**Dmel\CG14483 GEO10187p1 in Drosophila melanogaster**

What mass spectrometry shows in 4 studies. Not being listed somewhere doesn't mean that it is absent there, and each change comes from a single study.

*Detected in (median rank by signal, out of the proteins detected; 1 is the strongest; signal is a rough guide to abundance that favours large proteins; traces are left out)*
- flight muscle  no. 620 of 2200 (1 study)
- prepupa  no. 2500 of 6900 (1 study)
- larva  no. 2600 of 5100 (2 studies, 2100 to 3100)

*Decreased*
- indirect flight muscles of adult Drosophila melanogaster | salm knockdown vs wild type | 2-fold (n=2)

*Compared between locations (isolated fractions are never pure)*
- Drosophila melanogaster | jump muscle vs flight muscle | 8.9-fold lower (n=2)